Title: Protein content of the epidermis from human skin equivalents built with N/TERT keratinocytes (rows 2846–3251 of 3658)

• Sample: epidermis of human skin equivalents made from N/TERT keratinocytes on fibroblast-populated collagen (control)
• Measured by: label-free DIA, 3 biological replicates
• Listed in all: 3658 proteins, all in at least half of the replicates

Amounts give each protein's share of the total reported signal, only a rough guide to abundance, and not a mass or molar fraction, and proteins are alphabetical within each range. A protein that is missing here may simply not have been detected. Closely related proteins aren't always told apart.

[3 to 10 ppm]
• AAR2 – Protein AAR2 homolog
• AARS2 – Alanine--tRNA ligase, mitochondrial
• AARSD1 – Alanyl-tRNA editing protein Aarsd1
• AATF – Protein AATF
• ABHD11 – sn-1-specific diacylglycerol lipase ABHD11
• ABI2/ABI1 – Abl interactor 2
• ACAP2 – Arf-GAP with coiled-coil, ANK repeat and PH domain-containing protein 2
• ACSL3 – Fatty acid CoA ligase Acsl3
• ACSL4 – Long-chain-fatty-acid--CoA ligase 4
• ACSS1 – Acetyl-coenzyme A synthetase 2-like, mitochondrial
• ACYP1 – Acylphosphatase-1
• ADD3 – Gamma-adducin
• ADNP – Activity-dependent neuroprotector homeobox protein
• ADSL – Adenylosuccinate lyase
• AGO3/AGO2/AGO1/… – Protein argonaute-3
• AKAP13 – A-kinase anchor protein 13
• AKAP8L – A-kinase anchor protein 8-like
• ALKBH4 – Alpha-ketoglutarate-dependent dioxygenase alkB homolog 4
• AMDHD2 – N-acetylglucosamine-6-phosphate deacetylase
• ANAPC5 – Anaphase-promoting complex subunit 5
• ANKRD13A – Ankyrin repeat domain-containing protein 13A
• APOL2 – Apolipoprotein L2
• APOO – MICOS complex subunit MIC26
• APPL2 – DCC-interacting protein 13-beta
• AQR – RNA helicase aquarius
• ARAF – Serine/threonine-protein kinase A-Raf
• ARFIP2 – Arfaptin-2
• ARHGAP5 – Rho GTPase-activating protein 5
• ARL8A – ADP-ribosylation factor-like protein 8A
• ARMC1 – Armadillo repeat-containing protein 1
• ASH2L – Set1/Ash2 histone methyltransferase complex subunit ASH2
• ASL – Argininosuccinate lyase
• ASMTL – Probable bifunctional dTTP/UTP pyrophosphatase/methyltransferase protein
• ASNS – Asparagine synthetase [glutamine-hydrolyzing]
• ATL2 – Atlastin-2
• ATP13A1 – Endoplasmic reticulum transmembrane helix translocase
• ATP6AP1 – V-type proton ATPase subunit S1
• BAG6 – Large proline-rich protein BAG6
• BCAR1 – Breast cancer anti-estrogen resistance protein 1
• BCAT2 – Branched-chain-amino-acid aminotransferase, mitochondrial
• BCKDHA – 2-oxoisovalerate dehydrogenase subunit alpha, mitochondrial
• BCR – Breakpoint cluster region protein
• BMS1 – Ribosome biogenesis protein BMS1 homolog
• BORCS5 – BLOC-1-related complex subunit 5
• BORCS6 – BLOC-1-related complex subunit 6
• BPHL – Serine hydrolase BPHL
• BPNT2 – Golgi-resident adenosine 3',5'-bisphosphate 3'-phosphatase
• BRAP – BRCA1-associated protein
• BRD3/BRD4 – Bromodomain-containing protein 3
• BRD4 – Bromodomain-containing protein 4
• BRIX1 – Ribosome biogenesis protein BRX1 homolog
• BROX – BRO1 domain-containing protein BROX
• C1orf50 – Uncharacterized protein C1orf50
• C2orf49 – Ashwin
• C3 – Complement C3
• CC2D1B – Coiled-coil and C2 domain-containing protein 1B
• CCDC134 – Coiled-coil domain-containing protein 134
• CCDC93 – Coiled-coil domain-containing protein 93
• CDC16 – Cell division cycle protein 16 homolog
• CDC40 – Pre-mRNA-processing factor 17
• CDC42BPG – Serine/threonine-protein kinase MRCK gamma
• CDC42EP1 – Cdc42 effector protein 1
• CDC73 – Parafibromin
• CDK1 – Cyclin-dependent kinase 1
• CDK9 – Cyclin-dependent kinase 9
• CFDP1 – Craniofacial development protein 1
• CHID1 – Chitinase domain-containing protein 1
• CHLSN – Protein cholesin
• CHP1 – Calcineurin B homologous protein 1
• CLASP2/CLASP1 – CLIP-associating protein 2
• CLPTM1 – Putative lipid scramblase CLPTM1
• CLPX – ATP-dependent clpX-like chaperone, mitochondrial
• CNBP – CCHC-type zinc finger nucleic acid binding protein
• CNOT11 – CCR4-NOT transcription complex subunit 11
• CNOT7 – CCR4-NOT transcription complex subunit 7
• COIL – Coilin
• COMMD10 – COMM domain-containing protein 10
• COMMD3 – COMM domain-containing protein 3
• COMMD6 – COMM domain-containing protein 6
• COPS7B – COP9 signalosome complex subunit 7b
• COQ8A – Atypical kinase COQ8A, mitochondrial
• CPSF2 – Cleavage and polyadenylation specificity factor subunit 2
• CPT1A – Carnitine O-palmitoyltransferase 1, liver isoform
• CSTF1 – Cleavage stimulation factor subunit 1
• CTDP1 – RNA polymerase II subunit A C-terminal domain phosphatase
• CTR9 – RNA polymerase-associated protein CTR9 homolog
• CUX1 – Homeobox protein cut-like 1
• CWC15 – Spliceosome-associated protein CWC15 homolog
• CYB5R2 – NADH-cytochrome b5 reductase 2
• CYP51A1 – Lanosterol 14-alpha demethylase
• DAG1 – Dystroglycan 1
• DCK – Deoxycytidine kinase
• DDX47 – Probable ATP-dependent RNA helicase DDX47
• DDX52 – Probable ATP-dependent RNA helicase DDX52
• DENND10P1/DENND10 – Putative DENN domain-containing protein 10 B
• DENND4C – DENN domain-containing protein 4C
• DHRS7 – Dehydrogenase/reductase SDR family member 7
• DHX36 – ATP-dependent DNA/RNA helicase DHX36
• DHX38 – Pre-mRNA-splicing factor ATP-dependent RNA helicase PRP16
• DNAAF5 – Dynein axonemal assembly factor 5
• DNAJC5 – DnaJ homolog subfamily C member 5
• DNASE1L2 – Deoxyribonuclease-1-like 2
• DPF2 – Zinc finger protein ubi-d4
• DPH5 – Diphthine methyl ester synthase
• DUOX1 – Dual oxidase 1
• EARS2 – Nondiscriminating glutamyl-tRNA synthetase EARS2, mitochondrial
• EDC3 – Enhancer of mRNA-decapping protein 3
• EEF2K – Eukaryotic elongation factor 2 kinase
• EIF2B5 – Translation initiation factor eIF2B subunit epsilon
• ELAC2 – Zinc phosphodiesterase ELAC protein 2
• ELMOD2 – ELMO domain-containing protein 2
• ELP1 – Elongator complex protein 1
• EMC8 – ER membrane protein complex subunit 8
• EMILIN1 – EMILIN-1
• EPHB3/EPHB4 – Ephrin type-B receptor 3
• EPM2AIP1 – EPM2A-interacting protein 1
• ERCC3 – General transcription and DNA repair factor IIH helicase/translocase subunit XPB
• ERGIC1 – Endoplasmic reticulum-Golgi intermediate compartment protein 1
• F3 – Tissue factor
• FADD – FAS-associated death domain protein
• FAHD2B/FAHD2A – Oxaloacetate tautomerase FAHD2B, mitochondrial
• FAM120B – Constitutive coactivator of peroxisome proliferator-activated receptor gamma
• FAM169A – Soluble lamin-associated protein of 75 kDa
• FAM83A – Protein FAM83A
• FARS2 – Phenylalanine--tRNA ligase, mitochondrial
• FBN1 – Fibrillin-1
• FBXL8 – F-box/LRR-repeat protein 8
• FCHO2 – F-BAR domain only protein 2
• FLAD1 – FAD synthase
• FLG – Filaggrin
• FOXK1 – Forkhead box protein K1
• FTO – Alpha-ketoglutarate-dependent dioxygenase FTO
• FTSJ3 – pre-rRNA 2'-O-ribose RNA methyltransferase FTSJ3
• FYCO1 – FYVE and coiled-coil domain-containing protein 1
• GATD1 – Glutamine amidotransferase-like class 1 domain-containing protein 1
• GBF1 – Golgi-specific brefeldin A-resistance guanine nucleotide exchange factor 1
• GBP4/GBP6 – Guanylate-binding protein 4
• GBP6 – Guanylate-binding protein 6
• GCLM – Glutamate--cysteine ligase regulatory subunit
• GCSH – Glycine cleavage system H protein, mitochondrial
• GDAP1 – Ganglioside-induced differentiation-associated protein 1
• GEMIN4 – Gem-associated protein 4
• GHITM – Growth hormone-inducible transmembrane protein
• GLMN – Glomulin
• GLRX5 – Glutaredoxin-related protein 5, mitochondrial
• GLS – Glutaminase kidney isoform, mitochondrial
• GNA11/GNAQ – Guanine nucleotide-binding protein subunit alpha-11
• GNA13 – Guanine nucleotide-binding protein subunit alpha-13
• GOLGA3 – Golgin subfamily A member 3
• GPATCH8 – G patch domain-containing protein 8
• GPD1L – Glycerol-3-phosphate dehydrogenase 1-like protein
• GPLD1 – Phosphatidylinositol-glycan-specific phospholipase D
• GPN1 – GPN-loop GTPase 1
• GPT2 – Alanine aminotransferase 2
• GRHL2 – Grainyhead-like protein 2 homolog
• GRK2 – Beta-adrenergic receptor kinase 1
• GSTM3 – Glutathione S-transferase Mu 3
• HARS2 – Histidine--tRNA ligase, mitochondrial
• HBS1L – HBS1-like protein
• HEATR1 – HEAT repeat-containing protein 1
• HECTD3 – E3 ubiquitin-protein ligase HECTD3
• HEMK2 – Methyltransferase HEMK2
• HINT3 – Adenosine 5'-monophosphoramidase HINT3
• HLA-A – HLA class I histocompatibility antigen, A alpha chain
• HMBS – Porphobilinogen deaminase
• HSPA12A – Heat shock 70 kDa protein 12A
• IAH1 – Isoamyl acetate-hydrolyzing esterase 1 homolog
• IFIH1 – Interferon-induced helicase C domain-containing protein 1
• IFIT3 – Interferon-induced protein with tetratricopeptide repeats 3
• IGF2R – Cation-independent mannose-6-phosphate receptor
• IMPA2 – Inositol monophosphatase 2
• INTS12 – Integrator complex subunit 12
• INTS14 – Integrator complex subunit 14
• INTS3 – Integrator complex subunit 3
• INTS5 – Integrator complex subunit 5
• INTS9 – Integrator complex subunit 9
• IPO8 – Importin-8
• IRF2BP2 – Interferon regulatory factor 2-binding protein 2
• IRF2BPL – Probable E3 ubiquitin-protein ligase IRF2BPL
• ITGB5 – Integrin beta-5
• ITM2B – Integral membrane protein 2B
• ITSN2 – Intersectin-2
• IWS1 – Protein IWS1 homolog
• KHNYN – Protein KHNYN
• KRI1 – Protein KRI1 homolog
• LACTB – Serine beta-lactamase-like protein LACTB, mitochondrial
• LEMD3 – Inner nuclear membrane protein Man1
• LIG3 – DNA ligase 3
• LLPH – Protein LLP homolog
• LNPK – Endoplasmic reticulum junction formation protein lunapark
• LPIN3 – Phosphatidate phosphatase LPIN3
• LRP1 – Prolow-density lipoprotein receptor-related protein 1
• LTV1 – Protein LTV1 homolog
• LUZP1 – Leucine zipper protein 1
• MAIP1 – m-AAA protease-interacting protein 1, mitochondrial
• MAK16 – Protein MAK16 homolog
• MAN2B1 – Lysosomal alpha-mannosidase
• MAP2K7 – Dual specificity mitogen-activated protein kinase kinase 7
• MAP3K20 – Mitogen-activated protein kinase kinase kinase 20
• MAP4K5 – Mitogen-activated protein kinase kinase kinase kinase 5
• MAPKAPK2 – MAP kinase-activated protein kinase 2
• MCCC1 – Methylcrotonoyl-CoA carboxylase subunit alpha, mitochondrial
• MEA1 – Male-enhanced antigen 1
• MED10 – Mediator of RNA polymerase II transcription subunit 10
• MED23 – Mediator of RNA polymerase II transcription subunit 23
• MFAP1 – Microfibrillar-associated protein 1
• MFN2 – Mitofusin-2
• MIPEP – Mitochondrial intermediate peptidase
• MOCS2 – Molybdopterin synthase sulfur carrier subunit
• MOCS3 – Adenylyltransferase and sulfurtransferase MOCS3
• MORC3 – MORC family CW-type zinc finger protein 3
• MPHOSPH10 – U3 small nucleolar ribonucleoprotein protein MPP10
• MPRIP – Myosin phosphatase Rho-interacting protein
• MRC2 – C-type mannose receptor 2
• MROH1 – Maestro heat-like repeat-containing protein family member 1
• MRPL14 – Large ribosomal subunit protein uL14m
• MRPL3 – Large ribosomal subunit protein uL3m
• MRPL4 – Large ribosomal subunit protein uL4m
• MRPL47 – Large ribosomal subunit protein uL29m
• MRPL50 – Large ribosomal subunit protein mL50
• MRPS26 – Small ribosomal subunit protein mS26
• MSH6 – DNA mismatch repair protein Msh6
• MST1R – Macrophage-stimulating protein receptor
• MTHFR – Methylenetetrahydrofolate reductase (NADPH)
• MVB12A – Multivesicular body subunit 12A
• MYCBP2 – E3 ubiquitin-protein ligase MYCBP2
• MYL6B – Myosin light chain 6B
• MYO5A – Unconventional myosin-Va
• NAA20 – N-alpha-acetyltransferase 20
• NADSYN1 – Glutamine-dependent NAD(+) synthetase
• NCK1 – SH2/SH3 adapter protein NCK1
• NCK2 – Cytoplasmic protein NCK2
• NECAP1 – Adaptin ear-binding coat-associated protein 1
• NFS1 – Cysteine desulfurase
• NID2 – Nidogen-2
• NLE1 – Notchless protein homolog 1
• NOC3L – Nucleolar complex protein 3 homolog
• NOL9 – Polynucleotide 5'-hydroxyl-kinase NOL9
• NOP14 – Nucleolar protein 14
• NOTCH3 – Neurogenic locus notch homolog protein 3
• NT5DC1 – 5'-nucleotidase domain-containing protein 1
• NT5E – 5'-nucleotidase
• NUBP2 – Cytosolic Fe-S cluster assembly factor NUBP2
• NUP50 – Nuclear pore complex protein Nup50
• NUP88 – Nuclear pore complex protein Nup88
• NXF1 – Nuclear RNA export factor 1
• OGT – UDP-N-acetylglucosamine--peptide N-acetylglucosaminyltransferase 110 kDa subunit
• OSBPL6 – Oxysterol-binding protein-related protein 6
• OSGEP – tRNA N6-adenosine threonylcarbamoyltransferase
• OTUD4 – OTU domain-containing protein 4
• OTUD6B – Deubiquitinase OTUD6B
• PAF1 – RNA polymerase II-associated factor 1 homolog
• PAK1IP1 – p21-activated protein kinase-interacting protein 1
• PARN – Poly(A)-specific ribonuclease PARN
• PARVB/PARVA – Beta-parvin
• PCID2 – PCI domain-containing protein 2
• PDPR – Pyruvate dehydrogenase phosphatase regulatory subunit, mitochondrial
• PDS5A – Sister chromatid cohesion protein PDS5 homolog A
• PDZD11 – PDZ domain-containing protein 11
• PEX14 – Peroxisomal membrane protein PEX14
• PEX3 – Peroxisomal biogenesis factor 3
• PGGT1B – Geranylgeranyl transferase type-1 subunit beta
• PLBD2 – Putative phospholipase B-like 2
• PLCH2 – 1-phosphatidylinositol 4,5-bisphosphate phosphodiesterase eta-2
• PNO1 – RNA-binding protein PNO1
• POLD1 – DNA polymerase delta catalytic subunit
• POLR2M – DNA-directed RNA polymerase II subunit GRINL1A, isoforms 4/5
• PPAT – Amidophosphoribosyltransferase
• PPFIA1 – Liprin-alpha-1
• PPIL4 – Peptidyl-prolyl cis-trans isomerase-like 4
• PPP1R11 – E3 ubiquitin-protein ligase PPP1R11
• PPP2R1B – Serine/threonine-protein phosphatase 2A 65 kDa regulatory subunit A beta isoform
• PPP2R5D – Serine/threonine-protein phosphatase 2A 56 kDa regulatory subunit delta isoform
• PPP6R3 – Serine/threonine-protein phosphatase 6 regulatory subunit 3
• PPT1 – Palmitoyl-protein thioesterase 1
• PRKAB1 – 5'-AMP-activated protein kinase subunit beta-1
• PRKCD – Protein kinase C delta type
• PRMT3 – Protein arginine N-methyltransferase 3
• PRPSAP1 – Phosphoribosyl pyrophosphate synthase-associated protein 1
• PRRC2A – Protein PRRC2A
• PRXL2B – Prostamide/prostaglandin F synthase
• PSIP1 – PC4 and SFRS1-interacting protein
• PSMG3 – Proteasome assembly chaperone 3
• PSTPIP2 – Proline-serine-threonine phosphatase-interacting protein 2
• PTPRF – Receptor-type tyrosine-protein phosphatase F
• PWP2 – Periodic tryptophan protein 2 homolog
• QNG1 – Queuosine 5'-phosphate N-glycosylase/hydrolase
• QTRT2 – Queuine tRNA-ribosyltransferase accessory subunit 2
• RAB11FIP5 – Rab11 family-interacting protein 5
• RAB12 – Ras-related protein Rab-12
• RAB22A – Ras-related protein Rab-22A
• RAPH1 – Ras-associated and pleckstrin homology domains-containing protein 1
• RASAL1 – RasGAP-activating-like protein 1
• RAVER1 – Ribonucleoprotein PTB-binding 1
• RBBP5 – Retinoblastoma-binding protein 5
• RBCK1 – RanBP-type and C3HC4-type zinc finger-containing protein 1
• RBM15 – RNA-binding protein 15
• RBM22 – Pre-mRNA-splicing factor RBM22
• RBM27 – RNA-binding protein 27
• RBM28 – RNA-binding protein 28
• REL – Proto-oncogene c-Rel
• RIOK3 – Serine/threonine-protein kinase RIO3
• RMDN3 – Regulator of microtubule dynamics protein 3
• RNF213 – E3 ubiquitin-protein ligase RNF213
• RNF25 – E3 ubiquitin-protein ligase RNF25
• ROCK1 – Rho-associated protein kinase 1
• RPRD2 – Regulation of nuclear pre-mRNA domain-containing protein 2
• RPTOR – Regulatory-associated protein of mTOR
• RRAGB/RRAGA – Ras-related GTP-binding protein B
• RRAGC – Ras-related GTP-binding protein C
• RRM1 – Ribonucleoside-diphosphate reductase large subunit
• RRP1 – Ribosomal RNA processing protein 1 homolog A
• RTKN – Rhotekin
• RWDD1 – RWD domain-containing protein 1
• SAMHD1 – Deoxynucleoside triphosphate triphosphohydrolase SAMHD1
• SARS2 – Serine--tRNA ligase, mitochondrial
• SCRN3 – Secernin-3
• SCYL1 – N-terminal kinase-like protein
• SEPTIN6 – Septin-6
• SFRP2 – Secreted frizzled-related protein 2
• SH2D4A – SH2 domain-containing protein 4A
• SH3PXD2A – SH3 and PX domain-containing protein 2A
• SHPK – Sedoheptulokinase
• SIN3A – Paired amphipathic helix protein Sin3a
• SLC25A12 – Electrogenic aspartate/glutamate antiporter SLC25A12, mitochondrial
• SLC44A1 – Choline transporter-like protein 1
• SMAP2 – Stromal membrane-associated protein 2
• SMARCC1 – SWI/SNF complex subunit SMARCC1
• SMARCD2 – SWI/SNF-related matrix-associated actin-dependent regulator of chromatin subfamily D member 2
• SNCA – Alpha-synuclein
• SNX15 – Sorting nexin-15
• SNX32/SNX6 – Sorting nexin-32
• SNX4 – Sorting nexin-4
• SPON1 – Spondin-1
• SPTLC1 – Serine palmitoyltransferase 1
• SQLE – Squalene monooxygenase
• SRC – Proto-oncogene tyrosine-protein kinase Src
• SRPK2 – SRSF protein kinase 2
• SRXN1 – Sulfiredoxin-1
• STRN4 – Striatin-4
• STXBP1 – Syntaxin-binding protein 1
• SUN1 – SUN domain-containing protein 1
• SUN2 – SUN domain-containing protein 2
• SUPT6H – Transcription elongation factor SPT6
• SUPV3L1 – ATP-dependent RNA helicase SUPV3L1, mitochondrial
• SURF6 – Surfeit locus protein 6
• SYK – Tyrosine-protein kinase SYK
• SZT2 – KICSTOR complex protein SZT2
• TAOK1 – Serine/threonine-protein kinase TAO1
• TAP2 – Antigen peptide transporter 2
• TARS2 – Threonine--tRNA ligase, mitochondrial
• TBC1D23 – TBC1 domain family member 23
• TBC1D2B – TBC1 domain family member 2B
• TBC1D5 – TBC1 domain family member 5
• TBL2 – Transducin beta-like protein 2
• TERF2IP – Telomeric repeat-binding factor 2-interacting protein 1
• TEX10 – Testis-expressed protein 10
• TIMM23/TIMM23B – Mitochondrial import inner membrane translocase subunit Tim23
• TMEM165 – Putative divalent cation/proton antiporter TMEM165
• TMEM45A – Transmembrane protein 45A
• TPRKB – EKC/KEOPS complex subunit TPRKB
• TRIAP1 – TP53-regulated inhibitor of apoptosis 1
• TRMT1 – tRNA (guanine(26)-N(2))-dimethyltransferase
• TSR1 – Pre-rRNA-processing protein TSR1 homolog
• TTC39B – Tetratricopeptide repeat protein 39B
• TTPAL – Alpha-tocopherol transfer protein-like
• TUBGCP2 – Gamma-tubulin complex component 2
• TXNL4A – Thioredoxin-like protein 4A
• TXNRD2 – Thioredoxin reductase 2, mitochondrial
• UACA – Uveal autoantigen with coiled-coil domains and ankyrin repeats
• UAP1 – UDP-N-acetylhexosamine pyrophosphorylase
• UBE2L6 – Ubiquitin/ISG15-conjugating enzyme E2 L6
• UBE4A – Ubiquitin conjugation factor E4 A
• UBE4B – Ubiquitin conjugation factor E4 B
• UBP1 – Upstream-binding protein 1
• UBQLN4 – Ubiquilin-4
• UBXN4 – UBX domain-containing protein 4
• UBXN7 – UBX domain-containing protein 7
• UCK2 – Uridine-cytidine kinase 2
• UPF3B – Regulator of nonsense transcripts 3B
• UPP1 – Uridine phosphorylase 1
• USP39 – Ubiquitin carboxyl-terminal hydrolase 39
• USP8 – Ubiquitin carboxyl-terminal hydrolase 8
• UTRN – Utrophin
• VAV2 – Guanine nucleotide exchange factor VAV2
• VIPAS39 – Spermatogenesis-defective protein 39 homolog
• VPS26C – Vacuolar protein sorting-associated protein 26C
• VPS33B – Vacuolar protein sorting-associated protein 33B
• VPS35L – VPS35 endosomal protein-sorting factor-like
• VPS41 – Vacuolar protein sorting-associated protein 41 homolog
• VPS52 – Vacuolar protein sorting-associated protein 52 homolog
• WASHC4 – WASH complex subunit 4
• WBP11 – WW domain-binding protein 11
• WDR13 – WD repeat-containing protein 13
• WDR33 – pre-mRNA 3' end processing protein WDR33
• WDR5 – WD repeat-containing protein 5
• WDR70 – WD repeat-containing protein 70
• WRNIP1 – ATPase WRNIP1
• WTAP – Pre-mRNA-splicing regulator WTAP
• XPO4 – Exportin-4
• XRN1 – 5'-3' exoribonuclease 1
• YES1 – Tyrosine-protein kinase Yes
• YTHDC2 – 3'-5' RNA helicase YTHDC2
• ZC3H4 – Zinc finger CCCH domain-containing protein 4
• ZFYVE21 – Zinc finger FYVE domain-containing protein 21
• ZMPSTE24 – CAAX prenyl protease 1 homolog